## Homo sapiens BCO1, Beta,beta-carotene 15,15'-dioxygenase

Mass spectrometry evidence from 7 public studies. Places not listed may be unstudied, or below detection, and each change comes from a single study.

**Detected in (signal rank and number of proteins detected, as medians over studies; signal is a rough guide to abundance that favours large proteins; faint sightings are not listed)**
- retinal pigment epithelium  #2600 of 7100 (1 study)
- iPSC-derived endothelial cells  #3200 of 6700 (1 study)
- D283 Med cells  #4100 of 9600 (1 study)

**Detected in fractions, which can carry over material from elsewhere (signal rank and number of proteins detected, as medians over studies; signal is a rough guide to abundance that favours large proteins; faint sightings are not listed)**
- retinal pigment epithelium, mitochondria-enriched fraction  #430 of 4100 (1 study)

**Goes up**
- IFN-beta deltaS13 10x vs mock, in human A549 lung epithelial cells carrying an ISG15-promoter Renilla reporter (AIR cells): 1.7x (n=3)
- basal-out suspension culture vs Matrigel culture, both in differentiation medium for 6 days, in human jejunal enteroids derived from adult stem cells: quantified only in Basal-out enteroids (n=4)
- apical-out suspension culture vs Matrigel culture, both in differentiation medium for 6 days, in human jejunal enteroids derived from adult stem cells: quantified only in Apical-out enteroids (n=4)
- IFN-γ (24 h) vs no IFN-γ, both with negative control siRNA, in human NCI-H1944 lung adenocarcinoma cells: 1.7x (n=3)
- IFN-γ (48 h) vs no IFN-γ, both with negative control siRNA, in human NCI-H1944 lung adenocarcinoma cells: 1.5x (n=3)
- IFN-γ (24 h) vs no IFN-γ, both with PTP4A1 siRNA, in human NCI-H1944 lung adenocarcinoma cells: 1.6x (n=3)
- IFN-γ (48 h) vs no IFN-γ, both with PTP4A1 siRNA, in human NCI-H1944 lung adenocarcinoma cells: 1.5x (n=3)

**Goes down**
- 12 h after enzymatic dissociation vs undissociated monolayer, in human induced pluripotent stem cell-derived retinal pigment epithelium monolayers: 1.4x (n=3)
- 48 h after enzymatic dissociation vs undissociated monolayer, in human induced pluripotent stem cell-derived retinal pigment epithelium monolayers: 2.4x (n=3)